Rmet_1150 – TRAP dicarboxylate transporter, DctP subunit in Cupriavidus metallidurans [Q1LP90]

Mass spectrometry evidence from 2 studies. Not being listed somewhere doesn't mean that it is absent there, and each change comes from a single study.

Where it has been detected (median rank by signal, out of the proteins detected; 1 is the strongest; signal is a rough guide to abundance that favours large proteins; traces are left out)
* cultured cells | no. 170 of 1900 (2 studies, 71 to 260)

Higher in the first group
* copper (5 days) vs untreated — Cupriavidus metallidurans CH34 cells in mineral water — 3.3× (n=3)
* copper ions (3 days) vs untreated — Cupriavidus metallidurans CH34 cells in mineral water — 4.1× (n=3)
* copper ions (4 days) vs untreated — Cupriavidus metallidurans CH34 cells in mineral water — 11× (n=3)